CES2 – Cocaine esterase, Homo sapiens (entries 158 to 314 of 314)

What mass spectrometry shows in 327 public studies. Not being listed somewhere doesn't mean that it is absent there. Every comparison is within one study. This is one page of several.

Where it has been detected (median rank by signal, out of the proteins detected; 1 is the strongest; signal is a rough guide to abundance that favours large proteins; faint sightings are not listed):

liver endothelial cells  #5100 of 8400 (1 study)
LP-1 cells  #5100 of 8100 (1 study)
cancer-associated fibroblasts  #4600 of 6700 (2 studies, 4400 to 4700)
BT-549 cells  #4700 of 7000 (1 study)
articular chondrocytes  #4900 of 7200 (1 study)
MDA-MB-468 cells  #5300 of 8200 (2 studies, 3600 to 7000)
renal proximal tubular epithelial cells  #5100 of 7500 (1 study)
renal proximal tubular epithelial cells (Homo sapiens with BK polyomavirus)  #5200 of 7500 (1 study)
NCI-H660 cells  #5900 of 9500 (1 study)
aortic endothelial cells  #5800 of 8600 (1 study)
PC-3 cells  #6000 of 9000 (1 study)
D283 Med cells  #6200 of 9600 (1 study)
ovarian tumor  #6200 of 8900 (1 study)
MDA-MB-231 cells  #6500 of 9400 (1 study)

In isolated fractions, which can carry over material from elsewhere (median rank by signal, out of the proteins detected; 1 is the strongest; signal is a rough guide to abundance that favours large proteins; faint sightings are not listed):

liver, microsomes  #81 of 3800 (1 study)
N/TERT keratinocytes, cell surface  #180 of 2800 (1 study)
liver, low-speed pellet  #230 of 3600 (1 study)
salivary pellicle, pellicle  #130 of 450 (1 study)
liver, RIPA-soluble fraction  #310 of 2200 (1 study)
glomerulus, cellular fraction  #630 of 2300 (1 study)

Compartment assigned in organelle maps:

endoplasmic reticulum  MRC-5 cells, fibroblasts, SGBS adipocytes, THP-1 cells, iNeurons, A549 cells
nucleus (UniProt gives endoplasmic reticulum)  NCI-H1975 cells, NCI-H2009 cells, NCI-H727 cells

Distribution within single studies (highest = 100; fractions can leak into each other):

kidney cancer cell lines 100, upper aerodigestive tract cancer cell lines 55, stomach cancer cell lines 44, pancreas cancer cell lines 41, down to autonomic ganglia cancer cell lines 20
BT-20 cells 100, HCC1419 cells 56, HCC38 cells 50, MDA-MB-157 cells 45, down to CAL-51 cells 26
hepatocytes 100, Kupffer cells 14, hepatic stellate cells 1, liver sinusoidal endothelial cells 1
HPB-ALL cells 100, COG-LL-394h cells 91, KARPAS-45 cells 78, NALM-16 cells 75, down to CCRF-HSB-2 cells 30
adipocytes 100, white adipose tissue 59, stromal vascular fraction 26
HuH-1 cells 100, HepG2 cells 87, HuH-6 cells 15, SNU-387 cells 10, down to HLF cells 1
AsPC-1 cells 100, SW1990 cells 7, PANC-1 cells 1, MIA PaCa-2 cells 1
HepG2 cells 100, LNCaP cells 4, RKO cells 1, HEK293 cells 1, down to A549 cells 1
HuH-1 cells 100, HepG2 cells 87, Huh-6 cells 15, SNU-387 cells 10, down to HLF cells 1
SK-OV-3 cells 100, CaOV3 cells 10
MCF10A cells 100, MDA-MB-231 cells 3, BT-549 cells 3
terminal ileum 100, proximal colon 14, distal colon 12
fractions of HEK293T cells: REEP5-positive ER membrane vesicles 100, microsomes 18, whole 9

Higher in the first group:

riboflavin-deficient vs 1 µM riboflavin medium, 144 h [human A375 melanoma cells]: 1.9× (n=5)
actinomycin D + nutlin-3a vs untreated [human A549 lung carcinoma cells (lysate)]: quantified only in actinomycin D + nutlin-3a (n=3)
bleomycin (60 ug/mL, 72 h) vs DMSO control [human A549 lung adenocarcinoma cells]: 2.5× (n=5)
differentiated cells vs stem cells [differentiated epithelial cells of human colon organoids grown in vitro vs stem cells of human colon organoids grown in vitro]: 6.9× (n=3)
goblet cells vs stem cells [goblet cells of human colon organoids grown in vitro vs stem cells of human colon organoids grown in vitro]: 2.1× (n=3)
IKKα knockout vs wild type [human colorectal cancer patient-derived organoid cells]: quantified only in IKKα knockout (n=3)
cortical organoids (IDMA medium) vs undifferentiated iPSCs [10-week cortical organoids differentiated from human induced pluripotent stem cells vs human induced pluripotent stem cells (UCLiOO017-A-1 line)]: quantified only in IDMA organoid (n=3)
rosiglitazone vs solvent control [adipocytes differentiated in culture from stromal vascular fraction cells of human subcutaneous adipose tissue]: 12× (n=7)
3D bioreactor vs 2D plate culture, exomeres [conditioned medium of human DiFi colorectal cancer cells]: quantified only in Exomere 3D (n=3)
3D bioreactor vs 2D plate culture, supermeres [conditioned medium of human DiFi colorectal cancer cells]: quantified only in Supermere 3D (n=3)
embryoid bodies vs iPSCs [embryoid bodies differentiated from human hi12 iPSCs vs human hi12 induced pluripotent stem cells]: 1.4× (n=3)
embryoid body differentiation vs undifferentiated stem cells [embryoid bodies differentiated from human HS980 embryonic stem cells vs human HS980 embryonic stem cells]: 1.3× (n=3)
Barrett's esophagus vs normal esophagus [esophageal biopsies from humans]: 2.5× (n=5)
replicative senescent vs proliferative [NP-40-soluble fraction of human IMR90 lung fibroblasts]: 2.4× (n=4)
replicative senescent vs proliferative, both ATP-supplemented [NP-40-soluble fraction of human IMR90 lung fibroblasts]: 2.3× (n=4)
replicative senescent vs proliferative [total lysate of human IMR90 lung fibroblasts]: 2× (n=4)
Inflachromene (5 days) vs untreated [proliferative early-passage human IMR90 lung fibroblasts]: 4.3× (n=3)
serum starvation (0.01% FBS, 1 day) vs complete medium [proliferative early-passage human IMR90 lung fibroblasts]: 3.1× (n=3)
hydrogen peroxide (2 h, lysed 24 h later) vs untreated [proliferative early-passage human IMR90 lung fibroblasts]: 1.8× (n=3)
replicative senescence vs proliferative cells [human IMR90 lung fibroblasts]: 1.8× (n=4)
replicative senescence vs proliferative [human IMR90 lung fibroblasts]: 1.8× (n=4)
replicative senescence vs proliferative, both treated with 8 uM Bortezomib for 4 h [human IMR90 lung fibroblasts]: 1.6× (n=4)
day 1 vs day 0 of neuronal differentiation [H9 human embryonic stem cells differentiating into induced neurons by NGN2 induction]: 1.9× (n=2)
day 2 vs day 0 of neuronal differentiation [H9 human embryonic stem cells differentiating into induced neurons by NGN2 induction]: 3.6× (n=2)
day 4 vs day 0 of neuronal differentiation [H9 human embryonic stem cells differentiating into induced neurons by NGN2 induction]: 7.3× (n=2)
day 6 vs day 0 of neuronal differentiation [H9 human embryonic stem cells differentiating into induced neurons by NGN2 induction]: 8.1× (n=2); this study has 3 more such comparisons
day 7 of neuronal induction vs undifferentiated iPSCs [human iPSC-derived cells carrying doxycycline-inducible NGN2, cultured feeder-free]: quantified only in Day 7 neurons (n=3)
day 14 of neuronal induction vs undifferentiated iPSCs [human iPSC-derived cells carrying doxycycline-inducible NGN2, cultured feeder-free]: quantified only in Day 14 neurons (n=3)
day 3 of neuronal differentiation vs undifferentiated iPSCs [human KOLF2.1J iPSCs differentiated into neurons in culture]: 7.8× (n=5)
day 7 of neuronal differentiation vs undifferentiated iPSCs [human KOLF2.1J iPSCs differentiated into neurons in culture]: 8.2× (n=5)
day 10 of neuronal differentiation vs undifferentiated iPSCs [human KOLF2.1J iPSCs differentiated into neurons in culture]: 7.1× (n=5)
day 21 of neuronal differentiation vs undifferentiated iPSCs [human KOLF2.1J iPSCs differentiated into neurons in culture]: 6× (n=5)
day 28 of neuronal differentiation vs undifferentiated iPSCs [human KOLF2.1J iPSCs differentiated into neurons in culture]: 9.7× (n=5)
basal-out suspension culture vs Matrigel culture, both in differentiation medium for 6 days [human jejunal enteroids derived from adult stem cells]: 5.3× (n=4)
apical-out suspension culture vs Matrigel culture, both in differentiation medium for 6 days [human jejunal enteroids derived from adult stem cells]: 13× (n=4)
differentiation day 2 (48 h) vs proliferating myoblasts (day -1) [immortalized human KM155C25 skeletal muscle satellite cells]: 1.5× (n=3)
differentiation day 3 (72 h) vs proliferating myoblasts (day -1) [immortalized human KM155C25 skeletal muscle satellite cells]: 1.8× (n=3)
differentiation day 4 (96 h) vs proliferating myoblasts (day -1) [immortalized human KM155C25 skeletal muscle satellite cells]: 1.7× (n=3)
hepatocellular carcinoma vs intrahepatic cholangiocarcinoma on normal liver [fresh-frozen tumour tissue from patients with liver or bile duct cancers]: 24× (n=6)
compound T (48 h) vs DMSO [human LNCaP cells]: 1.8× (n=3)
long-term estrogen-deprived (LTED) cells in their own estrogen-free medium vs parental cells in normal medium [human MCF7 breast cancer cells]: 2.7× (n=3)
tamoxifen-resistant (TAMR) cells with 4-hydroxytamoxifen vs parental cells in normal medium [human MCF7 breast cancer cells]: 1.9× (n=3)
long-term estrogen deprivation vs parental regular medium [human MCF7 breast cancer cells]: 1.6× (n=3)
talazoparib (50 nM, 48 h) vs DMSO [human MEL202 uveal melanoma cells with SF3B1 R625G mutation]: 1.7× (n=3)
talazoparib (50 nM, 48 h) vs DMSO [human MEL202 R625G-DEG (SF3B1 revertant, degron knock-in) uveal melanoma cells]: 1.7× (n=2)
doxycycline-induced CDS2 knockout vs DMSO vehicle [human MP41 uveal melanoma cells expressing Cas9 with a doxycycline-inducible CDS2 sgRNA]: 1.5× (n=3)
day 10 vs day 1 of differentiation, with IGF1 [primary human myotubes differentiated in culture from skeletal muscle myoblasts in serum-free medium]: 2.7× (n=4)
BCL2 inhibitor (72 h) vs DMSO [human high-grade serous ovarian cancer cells]: 2.1× (n=3)
MEK inhibitor (72 h) vs DMSO [human high-grade serous ovarian cancer cells]: 3× (n=3)
5 uM brequinar (24 h) vs DMSO [human PaTu-8988T pancreatic cancer cells]: 1.4× (n=3)
compound T (48 h) vs DMSO [human PC3 cells]: 1.7× (n=3)
day 3 vs day 0 of neuronal induction, 2D culture [human ReNcell neural stem cells differentiated into neurons]: 1.9× (n=2)
day 8 vs day 0 of neuronal induction, 2D culture [human ReNcell neural stem cells differentiated into neurons]: 2.4× (n=2)
day 18 vs day 0 of neuronal induction, 2D culture [human ReNcell neural stem cells differentiated into neurons]: 2.8× (n=2)
day 3 vs day 0 of neuronal induction, 3D culture [human ReNcell neural stem cells differentiated into neurons]: 2× (n=2); this study has 2 more such comparisons
1 month after non-surgical periodontal treatment vs before treatment [saliva of adults with stage III grade C periodontitis]: 2.2× (n=10)
rosiglitazone vs DMSO (8 days) [in vitro differentiated human SGBS adipocytes]: 2× (n=3)
10 µM TCBPS vs DMSO (8 days) [in vitro differentiated human SGBS adipocytes]: 1.6× (n=4)
FT671 vs DMSO, undifferentiated [human SH-SY5Y neuroblastoma cells]: quantified only in Undiff FT671 (n=3)
differentiation for 10 days vs undifferentiated, wild type [human SH-SY5Y neuroblastoma cells]: 3.3× (n=3)
8 weeks of resistance training vs before training, type II fibers [pooled type II muscle fibers from skeletal muscle of women]: 1.6× (n=12)
hypoxia vs normoxia, both at pH 7.4 [human SW1222 colorectal cancer cells]: 1.9× (n=3)
PMA-differentiated M0 macrophages vs undifferentiated THP-1 monocytes [PMA-differentiated human THP-1 macrophages vs human THP-1 cells]: 2.1× (n=3)
temozolomide for 6 days vs untreated [human U251 glioblastoma cells under continuous temozolomide treatment]: 2.1× (n=5)
temozolomide for 10 days vs untreated [human U251 glioblastoma cells under continuous temozolomide treatment]: 1.8× (n=5)
TBXT-inhibiting DARPin D4 vs control DARPin E3_5, both with non-targeting sgRNA [human UM-Chor1 chordoma cells expressing Cas9]: 1.8× (n=3)
aging vs control [human WI-38 fibroblast cells]: 3.5×

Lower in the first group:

22Rv1 prostate cancer cells vs benign RWPE-1 cells, both in MEM [human 22Rv1 prostate cancer cells vs human RWPE-1 benign prostate epithelial cells]: 2.4× (n=3)
Crohn's disease affected area vs control [ascending colon biopsies from pediatric patients]: 3.8× (n=32)
ulcerative colitis affected area vs control [ascending colon biopsies from pediatric patients]: 6.5× (n=30)
Crohn's disease affected area vs non-affected area [ascending colon biopsies from pediatric patients]: 2.8× (n=32)
ulcerative colitis affected area vs non-affected area [ascending colon biopsies from pediatric patients]: 4.5× (n=9)
osteogenic induction for 14 days vs growth medium (day 0), mock control cells [human ASC/TERT1 adipose-derived mesenchymal stem cells carrying an empty vector]: 1.6× (n=3)
osteogenic induction for 14 days vs growth medium (day 0), control shRNA cells [human ASC/TERT1 adipose-derived mesenchymal stem cells carrying a control shRNA vector]: 2.3× (n=3)
triple-negative breast tumor vs matched adjacent non-tumor tissue [surgically resected breast tissue from patients with triple-negative breast cancer]: 2.9× (n=9)
SARS-CoV-2 infection vs mock, both vehicle-treated [primary normal human bronchial epithelial cells (NHBE) grown in culture]: 2.1× (n=6)
BT-549 triple-negative breast cancer cells vs non-tumorigenic MCF-10A cells [human BT-549 breast cancer cells vs human MCF-10A breast epithelial cells]: 36× (n=9)
oral squamous cell carcinoma vs normal-looking adjacent mucosa [buccal mucosa tissue of human patients]: quantified only in normal control (n=4)
3D culture vs 2D culture [human C3A hepatocellular carcinoma cells]: 2.2× (n=3)
colon tumour vs non-tumour mucosa [extracellular vesicles isolated from the interstitium of human colon tissue]: 8.2× (n=10)
colorectal cancer tumor vs adjacent normal tissue [colon tissue from colorectal cancer patients]: 2.2× (n=45)
colorectal adenocarcinoma vs matched benign colonic mucosa [colorectal adenocarcinoma tissue of colorectal cancer patients vs colonic mucosa of colorectal cancer patients]: 3.1× (n=15)
active eosinophilic esophagitis vs controls without active disease [esophageal biopsies from people]: 2× (n=15)
5 µM FRB44 vs untreated [patient-derived GNS166 glioma stem cells cultured as adherent neural stem cell cultures]: 1.9× (n=4)
5 µM FRB56 vs untreated [patient-derived GNS166 glioma stem cells cultured as adherent neural stem cell cultures]: 1.8× (n=4)
non-peripartum cardiomyopathy vs healthy donors [left ventricular myocardium of adult women]: 1.5× (n=4)
MLN4924 (2 µM, 24 h) vs DMSO [human HEK293T cells]: 2.5× (n=3)
PNPLA3-I148M vs wild-type PNPLA3 [human Hep3B hepatoma cells with endogenous PNPLA3 (HiBiT-tagged)]: 1.5× (n=8)
high-dose deoxynivalenol vs DMSO vehicle [differentiated human HepaRG hepatocyte-like cells]: 1.5× (n=4)
PRMT6 knockout vs none, both in JMJD5 knockout cells [human HepG2 cells]: 1.7× (n=3)
ulcer edge vs paired non-involved tissue [ileal biopsies from patients with Crohn's disease]: 2× (n=8)
iPSC 201B7 vs parental dermal fibroblasts [human induced pluripotent stem cells 201B7 vs human dermal fibroblasts HDF1388 in culture]: quantified only in Fibroblasts (n=3)
Crohn's disease vs healthy control [intestinal biopsies (ileum or colon) from newly diagnosed, treatment-naive patients and healthy controls]: 2.5× (n=67)
HFrEF without right ventricular dysfunction vs non-failing donor hearts [left ventricular myocardium of human hearts]: 2× (n=10)
HFrEF with right ventricular dysfunction vs non-failing donor hearts [left ventricular myocardium of human hearts]: 2.2× (n=10)
hepatocellular carcinoma tumor vs adjacent non-tumor tissue [liver tissue from patients with hepatocellular carcinoma]: 2.7× (n=124)
hepatocellular carcinoma tumor vs matched adjacent non-tumor tissue [liver tissue of hepatocellular carcinoma patients]: 2.6× (n=8)
lymphocyte-rich hepatocellular carcinoma vs adjacent normal tissue [formalin-fixed paraffin-embedded liver tissue from patients with hepatocellular carcinoma]: 1.7× (n=13)
severe alcohol-related hepatitis vs healthy liver [RIPA-soluble protein fraction of human liver tissue]: 2.1× (n=11)
severe alcohol-related hepatitis vs alcohol-related cirrhosis [RIPA-insoluble protein fraction of human liver tissue]: 2.6× (n=11)
MDA-MB-231 triple-negative breast cancer cells vs non-tumorigenic MCF-10A cells [human MDA-MB-231 breast cancer cells vs human MCF-10A breast epithelial cells]: 37× (n=9)
PC3 prostate cancer cells vs benign RWPE-1 cells, both in MEM [human PC3 prostate cancer cells vs human RWPE-1 benign prostate epithelial cells]: 1.6× (n=3)
JNJ-64619178 plus indisulam (96 h) vs DMSO [human PSN1 pancreatic cancer cells]: 1.7× (n=8)
HFrEF with right ventricular dysfunction vs non-failing donor hearts [right ventricular myocardium of human hearts]: 1.6× (n=10)
500 nM decitabine vs untreated [human SKOV3-IP1 ovarian cancer cells]: 1.6× (n=3)

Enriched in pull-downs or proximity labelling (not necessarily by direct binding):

x-alk-IAA probe with UV vs without UV [neutravidin pull-downs of clicked probe-labeled proteins from human epithelial cancer cells]: quantified only in x-alk-IAA UV (n=4)
N3pSof probe (100 µM) vs DMSO [probe-labelled protein enrichments from human HEK293T cells]: quantified only in N3pSof 100 µM (n=4)
N3pSof probe (200 µM) vs DMSO [probe-labelled protein enrichments from human HEK293T cells]: quantified only in N3pSof 200 µM (n=4)
proN6pA probe (100 µM) vs DMSO [probe-labelled protein enrichments from human HEK293T cells]: quantified only in proN6pA 100 µM (n=4)

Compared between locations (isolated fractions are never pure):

primary adipocytes vs stromal vascular fraction [Homo sapiens]: 3.8× higher (n=7)
blood outgrowth endothelial cells vs umbilical vein endothelial cells, both untreated [Homo sapiens]: 2.8× higher (n=3)
cultured fibroblasts vs cultured keratinocytes [Homo sapiens]: 2.9× lower (n=5)
supermeres vs extracellular vesicle pellet, 3D culture [conditioned medium of human DiFi colorectal cancer cells]: 6.6× higher (n=3)
FOXJ1-positive vs FOXJ1-negative epithelium [laser-microdissected epithelial cells from human fallopian tube lesions and high-grade serous carcinoma]: 1.6× higher (n=25)
hepatic stellate cells vs hepatocytes [Homo sapiens]: 84× lower (n=3)
HepG2 cells vs PH5CH hepatocytes [Homo sapiens]: 48× higher (n=3)
liver sinusoidal endothelial cells vs hepatocytes [Homo sapiens]: 1900× lower (n=3)
type II vs type I fibers, before training [Homo sapiens skeletal muscle]: 2.8× lower (n=12)
type II vs type I fibers, before training [Homo sapiens skeletal muscle]: 3× lower (n=12)
fast-twitch vs slow-twitch fibers, before training [Homo sapiens skeletal muscle fibers]: 6.6× lower (n=5)
type 2 vs type 1 fibres, before training [Homo sapiens]: 2.7× lower (n=5)
whole adipose tissue vs stromal vascular fraction [Homo sapiens]: 2.3× higher (n=7)